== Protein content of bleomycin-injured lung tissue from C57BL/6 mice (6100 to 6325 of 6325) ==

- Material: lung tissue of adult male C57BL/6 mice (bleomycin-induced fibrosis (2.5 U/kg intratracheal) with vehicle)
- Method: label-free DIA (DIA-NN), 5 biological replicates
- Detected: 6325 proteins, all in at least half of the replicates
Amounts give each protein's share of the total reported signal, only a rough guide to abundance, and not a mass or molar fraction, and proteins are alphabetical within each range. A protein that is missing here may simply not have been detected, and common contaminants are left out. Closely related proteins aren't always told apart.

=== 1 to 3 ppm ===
- Abl1
- Adap1
- Adcy2
- Adprm
- Akap8l
- Akr1b7
- Alas1
- Alg9
- Ankrd27
- Antxr1
- Ap4e1
- Arid4b
- Arl13b
- Atrnl1
- Cass4
- Cbll1
- Cbx6
- Ccdc191
- Ccdc39
- Cdk18
- Cep97
- Ces2c
- Cfap251
- Chd1l
- Chdh
- Chn2
- Chrm2
- Cnot4
- Cplx2
- Crybg1
- Cuedc2
- Cyp2c39/Cyp2c29
- Daam2
- Dcdc2
- Ddhd1
- Dipk1a
- Dnaaf3
- Dop1a
- Dph1
- Edem3
- Epha1
- Erbb2
- Erbb3
- Ercc1
- Fez2
- Fhit
- Fn3k
- Gbp6
- Gfod1
- Gfra2
- Gimap1
- Gorasp1
- Gpalpp1
- Grap2
- Gtf3c2
- Gtf3c3
- Heatr6
- Hirip3
- Hps5
- Ifnar2
- Igkv8-27
- Irag1
- Islr
- Jak3
- Jmjd1c
- Khnyn
- Kif16b
- Kri1
- Ksr1
- Leprot
- Lgals8
- Limk2
- Llph
- Lrrc14
- Ltbr
- Map3k8
- Med22
- Mgat1
- Nab2
- Nadsyn1
- Ncoa3
- Ndufaf5
- Ngef
- Nhej1
- ODAD3
- Orm2/Orm1/Orm3
- Pacrg
- Pbld2
- Plekha7
- Plekhg1
- Plxdc1
- Pm20d1
- Prkag2
- Prkar1b
- R3hdm2
- Rab33b
- Rapgef3
- Rapgef5
- Rbm19
- Rcbtb1
- Rdh12
- Rdh13
- Rgl3
- Rnf2
- Rnf25
- Ror2
- Rtn2
- Scube1
- Sh3rf1
- Slc39a6
- Slc41a3
- Slco4c1
- Smarcad1
- Smarcal1
- Smg6
- Smyd1
- Snx15
- Spn
- Ssh2
- Stfa1
- Ston2
- Sumo2
- Szt2
- Taf10
- Taok2
- Tbkbp1
- Telo2
- Tmem41b
- Trim12a
- Trim26
- Trpm4
- Ttf1
- Tubgcp4
- Tuft1
- Ubp1
- Ubtf
- Urgcp
- Vezt
- Yaf2
- Yju2
- Zc3h13
- Zfyve1
- Zfyve9
- Znf22

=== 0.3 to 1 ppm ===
- Ak7
- Anln
- Arhgap4
- Atg10
- Atg14
- Atm
- C1qa
- Cachd1
- Cadps2
- Card11
- Card6
- Ccdc85c
- Cend1
- Clcn6
- Cradd
- Cyb5d2
- Ddx47
- Dnai1
- Ephb2
- Evi5
- Ext2
- Ferry3
- Flcn
- Focad
- Foxp4
- Frmd4b
- Gkap1
- Gna15
- Gnb5
- Gpc3
- Gprc5c
- Hhatl
- Ift52
- Irf6
- Itgb7
- Itpkc
- Jade3
- Kansl2
- Kdm2a
- Lrrc58
- Lrrc75a
- Maged1
- Mdn1
- Megf9
- Mlx
- Mns1
- Mrpl13
- Mrpl30
- Mrs2
- Mtcl2
- Mtmr7
- Mtss2
- Nav1
- Odad1
- Oscp1
- Pde3b/Pde3a
- Pde9a
- Pnkd
- Porcn
- Psme3ip1
- Rab19
- Rbl2
- Srfbp1
- Ssh1
- Sumo3
- Tars3
- Tbx2
- Tceal1
- Tcf20
- Thoc1
- Ttc39a
- Ttpal
- Uhrf2
- Uimc1
- Vrk2
- Zmym4
- Znf451
- Znf703
- Znf787

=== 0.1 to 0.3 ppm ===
- Cxxc1
- Nlgn2/Nlgn1
- Sh3d21